Drosophila melanogaster Babos, isoform A (babos)

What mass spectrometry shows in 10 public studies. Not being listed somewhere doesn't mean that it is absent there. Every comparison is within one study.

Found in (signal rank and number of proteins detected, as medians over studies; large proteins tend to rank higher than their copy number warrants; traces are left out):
whole body [#1200 of 4900 (2 studies, 740 to 1700)]
head [#1600 of 5300 (3 studies, 740 to 1800)]
flight muscle [#1100 of 2200 (1 study)]
testis [#2900 of 5700 (1 study)]
prepupa [#3300 of 6900 (1 study)]

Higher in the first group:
dissected guts of adult female Drosophila melanogaster | P. entomophila infection (16 h) vs uninfected | 1.7× (n=5)
indirect flight muscles of adult Drosophila melanogaster | salm knockdown vs wild type | 7.1× (n=2)
whole third instar Drosophila melanogaster larvae | POLγ exonuclease-deficient mtDNA mutator vs tamas wild-type control | 1.7× (n=4)

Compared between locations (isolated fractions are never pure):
Drosophila melanogaster | jump muscle vs flight muscle | 6.5× higher (n=2)